**MCCC1 (Uncharacterized protein) in Gallus gallus**

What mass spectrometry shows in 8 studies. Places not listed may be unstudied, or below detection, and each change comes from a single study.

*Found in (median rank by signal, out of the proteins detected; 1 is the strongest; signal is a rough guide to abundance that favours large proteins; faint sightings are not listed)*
  liver — no. 1000 of 5300 (1 study)
  bursa of Fabricius (Gallus gallus with Reticuloendotheliosis virus) — no. 2200 of 5600 (1 study)
  midbrain — no. 2300 of 5800 (1 study)
  DT40 cells — no. 2700 of 5100 (2 studies, 2500 to 2800)
  brain — no. 3200 of 6300 (1 study)
  chondrogenic micromass culture — no. 3700 of 5900 (1 study)

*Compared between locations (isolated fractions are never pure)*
  migrasomes (trypsin) vs cell body — Gallus gallus embryo cells — 2-fold higher (n=2)